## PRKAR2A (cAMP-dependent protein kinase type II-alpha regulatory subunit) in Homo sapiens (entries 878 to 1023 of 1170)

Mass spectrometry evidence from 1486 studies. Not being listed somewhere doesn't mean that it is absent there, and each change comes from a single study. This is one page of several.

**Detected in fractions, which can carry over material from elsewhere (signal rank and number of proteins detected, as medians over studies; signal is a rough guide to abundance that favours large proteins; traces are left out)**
* retina, RIPA buffer extract | no. 780 of 4600 (1 study)
* virions (Human betaherpesvirus 5 with Homo sapiens) | no. 610 of 2800 (1 study)
* bronchial epithelial cells, mucus | no. 730 of 4000 (1 study)
* HEK293T cells, extracellular vesicles | no. 600 of 2500 (3 studies, 600 to 810)
* cerebral cortex, microvessels | no. 930 of 6100 (1 study)
* retina, lysis buffer extract | no. 800 of 4400 (1 study)
* PC-3 cells, extracellular vesicles | no. 740 of 3600 (1 study)
* brain, sarkosyl-insoluble fraction | no. 630 of 2500 (1 study)
* U2OS cells, microtubule-enriched residue | no. 670 of 2800 (1 study)
* NB-EBC1 cells, plasma membrane | no. 900 of 5000 (1 study)
* BEAS-2B cells, nucleus | no. 760 of 3600 (1 study)
* LAPC-4 cells, extracellular vesicles | no. 980 of 5600 (1 study)
* HEK293 cells, mitochondria | no. 780 of 3500 (6 studies, 370 to 1900)
* blood plasma, depleted of abundant proteins | no. 620 of 2200 (1 study)
* lung cancer cell lines, culture medium | no. 860 of 4100 (1 study)
* myoblasts, membranes | no. 730 of 3000 (1 study)
* HUVEC, culture medium | no. 750 of 3100 (1 study)
* cancer-associated fibroblasts, culture medium | no. 860 of 4100 (1 study)
* pancreatic cancer cell lines, culture medium | no. 870 of 4100 (1 study)
* angular gyrus, Sarkosyl-soluble fraction | no. 870 of 4000 (1 study)
* vascular smooth muscle cells, extracellular vesicles | no. 850 of 3900 (1 study)
* HEK293T cells, FUS droplets | no. 680 of 2400 (1 study)
* HAP1 cells, nucleus | no. 680 of 2400 (1 study)
* MCF7 cells, extracellular vesicles | no. 720 of 2600 (1 study)
* fetal cortex cerebroids, soluble ECM fraction | no. 740 of 2800 (1 study)
* iPSC-derived cardiac fibroblast matrix, decellularized extracellular matrix | no. 1100 of 5700 (1 study)
* MDA-MB-231 cells, cytosol | no. 930 of 4200 (1 study)
* induced pluripotent stem cells, mitochondria-enriched membranes | no. 830 of 3300 (1 study)
* NCI-H358 cells in decellularized lung scaffold, extracellular matrix extract (Homo sapiens with Rattus norvegicus) | no. 790 of 3000 (1 study)
* BEAS-2B cells, cytoplasm | no. 900 of 3800 (1 study)
* colorectal cancer cell lines, culture medium | no. 930 of 4100 (1 study)
* kidney organoids, extracellular matrix | no. 870 of 3500 (1 study)
* ascites, extracellular vesicles | no. 810 of 2900 (1 study)
* glioblastoma cells, mitochondria-associated membranes | no. 1300 of 7500 (1 study)
* hippocampus, lysis buffer extract | no. 990 of 4300 (1 study)
* PANC-1 cells, culture medium | no. 800 of 2800 (1 study)
* liver, microsomes | no. 940 of 3800 (1 study)
* SH-SY5Y cells, mitochondria | no. 840 of 3000 (1 study)
* MOLM-14 cells, extracellular vesicles | no. 820 of 2800 (1 study)
* HEK293F cells, cytosol | no. 830 of 2900 (1 study)
* MDA-MB-231 cells, culture medium | no. 810 of 2700 (1 study)
* HBEC34-KT cells, culture medium | no. 1100 of 5000 (1 study)
* IMR-90 cells, insoluble fraction | no. 1400 of 7300 (1 study)
* HEK293F cells, cytoplasm | no. 1200 of 5700 (1 study)
* MDA-MB-231 cells, nucleus | no. 1100 of 4600 (1 study)
* iPSC-derived motor neurons, synaptosomes | no. 960 of 3300 (1 study)
* foreskin fibroblasts, nucleus | no. 1100 of 4500 (1 study)
* K562 cells, NP-40-soluble fraction | no. 1300 of 5400 (1 study)
* HEK293 cells, cytosol | no. 1000 of 3500 (1 study)
* kidney organoids, cellular fraction | no. 1100 of 4100 (1 study)
* HEK293 cells, soluble fraction | no. 1200 of 4200 (1 study)
* A549 cells, early endosomes (Homo sapiens with Influenza A virus) | no. 1700 of 7400 (1 study)
* angular gyrus, sarkosyl-insoluble fraction | no. 1800 of 7500 (1 study)
* LS1034 cells, culture medium | no. 1600 of 5700 (1 study)
* HEK293F cells, nucleus | no. 1500 of 5100 (1 study)
* metastatic melanoma tissue, extracellular vesicles | no. 1700 of 6000 (1 study)
* A549 cells, late endosomes (Homo sapiens with Influenza A virus) | no. 2100 of 7200 (1 study)
* fibroblasts, organelles (Homo sapiens with Murine respirovirus) | no. 2000 of 6700 (1 study)

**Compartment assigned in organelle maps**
* cytoplasm | MRC-5 cells
* cytosol | HFFF2 cells, HaCaT cells

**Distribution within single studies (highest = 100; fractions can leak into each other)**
* SK-BR-3 cells 100, HCC1937 cells 74, HCC1954 cells 73, BT-549 cells 70, down to HCC1187 cells 46
* cortical neurons 100, neural progenitor cells 16, induced pluripotent stem cells 7
* hepatocytes 100, hepatic stellate cells 25, liver sinusoidal endothelial cells 23, Kupffer cells 18
* foreskin fibroblasts 100, embryoid bodies 50, induced pluripotent stem cells 39
* HT-29 cells 100, RKO cells 80, induced pluripotent stem cells 42
* foreskin fibroblasts 100, embryoid bodies 71, embryonic stem cells 53
* foreskin fibroblasts 100, embryoid bodies 69, embryonic stem cells 56
* ECRF24 cells 100, Caki-2 cells 26, ACHN cells 22, Caki-1 cells 18, down to A-498 cells 8
* Mono-Mac-6 cells 100, ME-1 cells 92, MM1 cells 81, MM6 cells 77, down to ML-2 cells 23
* A375 cells 100, G-361 cells 96, RPMI-7951 cells 81, SK-MEL-1 cells 66, down to SH-4 cells 19
* TALL-104 cells 100, COG-LL-355h cells 88, Kasumi-10 cells 84, MN-60 cells 81, down to 697 cells 18
* spinal cord 100, cerebellar white matter 85, subplate 79, cerebral cortex 44, down to dorsal subventricular zone 32
* Caco-2 cells membranes 100, SK-BR-3 cells membranes 11, PNT2 cells membranes 11
* iPSC-derived endothelial cells 100, HUVEC 95, induced pluripotent stem cells 30
* fractions of trophectoderm stem cells: whole 100, extracellular vesicles 99, nanovesicles 35
* HEK293T cells 100, CAL-33 cells 45, Jurkat cells 39, SK-N-AS cells 36
* adipocytes 100, white adipose tissue 64, stromal vascular fraction 43
* HEK293T cells 100, RPE1 cells 76, U2OS cells 59, HCT116 cells 35
* HuH-1 cells 100, SNU-182 cells 72, SNU-387 cells 65, HLE cells 64, down to PH5CH hepatocytes 29
* NCI-H1975 cells 100, BLM cells 81, SK-MEL-2 cells 76, LPS141 cells 55, down to Jurkat cells 13
* HuH-1 cells 100, SNU-182 cells 72, HLE cells 64, SNU-387 cells 64, down to PH5CH cells 29
* PANC-1 and stellate cell co-culture 100, PANC-1 cells 94, pancreatic stellate cells 45
* NIH:OVCAR-3 cells 100, OVSAHO cells 85, IGROV1 cells 83, A2780 cells 76, down to CaOV3 cells 55
* fractions of HEK293T cells: REEP5-positive ER membrane vesicles 100, microsomes 38, whole 31
* fractions of aorta: anion exchange early peak 100, anion exchange late peak 54, whole extract 22
* fractions of aorta: whole extract 100, anion exchange late peak 60, heparin cation exchange peak 32
* fractions of MDA-MB-231 cells: large extracellular vesicles 100, small extracellular vesicles 63, motile vesicles 35, blebbisomes 32

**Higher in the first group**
* human 22Rv1 prostate cancer cells vs human RWPE-1 benign prostate epithelial cells | 22Rv1 prostate cancer cells vs benign RWPE-1 cells, both in MEM | 2.1× (n=3)
* large extracellular vesicles isolated from blood plasma of healthy adults | 7 days storage vs immediate processing, citrate tube | 10× (n=3)
* human cerebral organoids derived from stem cells | day 43 vs day 0 of differentiation | 1.5× (n=4)
* human cerebral organoids derived from stem cells | day 70 vs day 0 of differentiation | 2× (n=4)
* human cerebral organoids derived from stem cells | day 120 vs day 0 of differentiation | 2.2× (n=4)
* cortical neurons differentiated from human induced pluripotent stem cells vs neural progenitor cells differentiated from human induced pluripotent stem cells | neurons vs neural progenitor cells | 6× (n=6)
* 10-week cortical organoids differentiated from human induced pluripotent stem cells vs human induced pluripotent stem cells (UCLiOO017-A-1 line) | cortical organoids (IDMA medium) vs undifferentiated iPSCs | 4.7× (n=3)
* 10-week cortical organoids differentiated from human induced pluripotent stem cells vs human induced pluripotent stem cells (UCLiOO017-A-1 line) | cortical organoids (BrainPhys medium) vs undifferentiated iPSCs | 2.4× (n=3)
* human cultured cell line | CHIP knockout vs wild type, both with DMSO | 2.1× (n=3)
* human cultured cell line | CHIP knockout vs wild type, both treated with 17-AAG | 1.8× (n=3)
* cultured human cells | FBL knockdown vs scrambled control, 48 h | 1.4× (n=3)
* cultured human cells | FBL knockdown vs scrambled control, 96 h | 1.4× (n=3)
* human neural stem cells differentiated in culture for 14 days vs human neural stem cells in culture | 14 days of differentiation (PBS) vs undifferentiated | 1.9× (n=3)
* adipocytes differentiated in culture from stromal vascular fraction cells of human subcutaneous adipose tissue | rosiglitazone vs solvent control | 1.8× (n=7)
* embryoid bodies differentiated from human H9 embryonic stem cells vs human H9 embryonic stem cells | embryoid body differentiation vs undifferentiated stem cells | 1.3× (n=3)
* human GSC456 glioblastoma stem cells | YRDC knockdown vs control knockdown, both in high threonine medium | 1.4× (n=4)
* human H1944 lung adenocarcinoma cells grown after hormone deprivation | hydrocortisone (2.75 µM, 48 h) vs vehicle | 1.6× (n=3)
* human HCC827 lung adenocarcinoma cells | gefitinib-resistant HCC827/GR vs parental HCC827 | 1.6× (n=3)
* human induced pluripotent stem cells undergoing hepatogenic differentiation | day 12 of hepatogenic differentiation vs day 0 undifferentiated | 2.1× (n=4)
* human induced pluripotent stem cells undergoing hepatogenic differentiation | day 12 of HC3X differentiation vs day 0 undifferentiated | 2.9× (n=4)
* human induced pluripotent stem cells undergoing hepatogenic differentiation | day 20 of HC3X differentiation vs day 0 undifferentiated | 3.9× (n=4)
* human HL-60 acute myeloid leukemia cells | venetoclax-azacitidine resistant subline vs parental | 1.7× (n=4)
* human hTERT RPE-1 retinal pigment epithelial cells | ionizing radiation-induced senescence vs proliferating cells | 1.6× (n=4)
* induced hepatocytes differentiated from human iPSCs in culture vs human induced pluripotent stem cells | induced hepatocytes vs iPSCs, both control | 1.8× (n=5)
* human hiPSC-derived Ngn2-induced neurons vs human hiPSCs | Ngn2-induced neurons (18 days) vs hiPSCs | 9× (n=2)
* human iPSC-derived NGN2-induced glutamatergic neurons | differentiation time point 10 vs time point 1 | 3.4× (n=2)
* H9 human embryonic stem cells differentiating into induced neurons by NGN2 induction | day 2 vs day 0 of neuronal differentiation | 1.6× (n=2)
* H9 human embryonic stem cells differentiating into induced neurons by NGN2 induction | day 4 vs day 0 of neuronal differentiation | 1.9× (n=2)
* H9 human embryonic stem cells differentiating into induced neurons by NGN2 induction | day 6 vs day 0 of neuronal differentiation | 2.3× (n=2)
* H9 human embryonic stem cells differentiating into induced neurons by NGN2 induction | day 8 vs day 0 of neuronal differentiation | 2.5× (n=2); this study has 2 more such comparisons
* human iPSC-derived NGN2-induced glial-free excitatory neurons (igNeurons) differentiated from iPSCs | 9 days of differentiation vs undifferentiated iPSCs | 5.6× (n=3)
* human iPSC-derived NGN2-induced glial-free excitatory neurons (igNeurons) differentiated from iPSCs | day 15 vs day 9 of differentiation | 1.6× (n=3)
* human iPSC-derived NGN2-induced glial-free excitatory neurons (igNeurons) differentiated from iPSCs | day 40 neurons vs undifferentiated iPSCs | 12× (n=3)
* human iPSC-derived cells carrying doxycycline-inducible NGN2, cultured feeder-free | day 7 of neuronal induction vs undifferentiated iPSCs | 3.7× (n=3)
* human iPSC-derived cells carrying doxycycline-inducible NGN2, cultured feeder-free | day 14 of neuronal induction vs undifferentiated iPSCs | 3.9× (n=3)
* small extracellular vesicles from the supernatant of human iPSC-derived astrocytes | TNFα and IL-1β stimulation (14 days) vs unstimulated | 1.5× (n=5)
* human iPSC-derived cardiomyocytes | day 60 vs day 5 of maturation, wild type | 5.3× (n=3)
* human iPSC-derived cardiomyocytes | day 60 vs day 5 of maturation, cTnC D65A mutant | 3.3× (n=3)
* human iPSC-derived endothelial cells vs human induced pluripotent stem cells | iPSC-derived endothelial cells (day 21) vs undifferentiated iPSCs | 3.4× (n=3)
* human induced pluripotent stem cells differentiated into keratinocytes in culture | day 17 of differentiation vs day 0 | 1.9× (n=5)
* human KOLF2.1J iPSCs differentiated into neurons in culture | day 7 of neuronal differentiation vs undifferentiated iPSCs | 2.1× (n=5)
* human KOLF2.1J iPSCs differentiated into neurons in culture | day 10 of neuronal differentiation vs undifferentiated iPSCs | 2.9× (n=5)
* human KOLF2.1J iPSCs differentiated into neurons in culture | day 14 of neuronal differentiation vs undifferentiated iPSCs | 3.5× (n=5)
* human KOLF2.1J iPSCs differentiated into neurons in culture | day 21 of neuronal differentiation vs undifferentiated iPSCs | 4.6× (n=5)
* human KOLF2.1J iPSCs differentiated into neurons in culture | day 28 of neuronal differentiation vs undifferentiated iPSCs | 5.8× (n=5)
* human NGN3-inducible iPSC-derived neurons (NGN3m line) differentiated in culture | day 3 vs day 0 of doxycycline-induced NGN3 differentiation | 1.5× (n=3)
* human NGN3-inducible iPSC-derived neurons (NGN3m line) differentiated in culture | day 5 vs day 0 of doxycycline-induced NGN3 differentiation | 2.1× (n=3)
* human Ff-I01 iPSCs differentiated into hepatocyte-like cells in 2D culture | day 4 of differentiation vs day 0 iPSCs | 1.6× (n=2)
* human Ff-I01 iPSCs differentiated into hepatocyte-like cells in 2D culture | day 7 of differentiation vs day 0 iPSCs | 1.8× (n=3)
* human Ff-I01 iPSCs differentiated into hepatocyte-like cells in 2D culture | day 9 of differentiation vs day 0 iPSCs | 2× (n=3)
* human Ff-I01 iPSCs differentiated into hepatocyte-like cells in 2D culture | day 11 of differentiation vs day 0 iPSCs | 2.2× (n=3); this study has 3 more such comparisons
* human jejunal enteroids derived from adult stem cells | apical-out suspension culture vs Matrigel culture, both in differentiation medium for 6 days | 1.6× (n=4)
* immortalized human KM155C25 skeletal muscle satellite cells | differentiation day 4 (96 h) vs proliferating myoblasts (day -1) | 1.3× (n=3)
* fresh-frozen tumour tissue from patients with liver or bile duct cancers | hepatocellular carcinoma vs intrahepatic cholangiocarcinoma on normal liver | 2.3× (n=6)
* human LNCaP prostate cancer cells vs human RWPE-1 benign prostate epithelial cells | LNCaP prostate cancer cells vs benign RWPE-1 cells, both in MEM | 1.9× (n=3)
* human LNCaP cells grown in charcoal-stripped serum medium | 10 nM R1881 vs ethanol vehicle | 1.8× (n=3)
* human LUHMES cells differentiated towards neurons in culture | day 15 of differentiation vs day 0, wild type | 2.3× (n=3)
* human MCF7 breast cancer cells | STARD7 shRNA knockdown vs control shRNA | 2.1× (n=3)
* human MDA-MB-231 breast cancer cells | palbociclib (7 days) vs DMSO, serum-free medium for the last 24 h | 1.4× (n=3)